Probable tRNA-dihydrouridine synthase 1 (dus1), Bacillus subtilis

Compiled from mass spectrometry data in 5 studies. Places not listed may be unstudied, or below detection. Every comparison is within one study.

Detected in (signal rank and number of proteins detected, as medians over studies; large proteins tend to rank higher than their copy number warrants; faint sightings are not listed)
• cultured cells — #790 of 1700 (3 studies, 670 to 910)
• spores — #920 of 1300 (1 study)
• pellicle biofilm — #1600 of 2500 (1 study)

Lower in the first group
• Bacillus subtilis PY79 wild-type cells; 3% ethanol (60 min) vs untreated: 2.8x (n=3)
• Bacillus subtilis PY79 cells with clean deletion of rsbRA-rsbS and all other stressosome components; 3% ethanol (60 min) vs untreated, in stressosome deletion strain: 4.2x (n=3)
• pellicle biofilm of Bacillus subtilis NCIB 3610; 20 h vs 8 h of biofilm growth: 1.5x (n=3)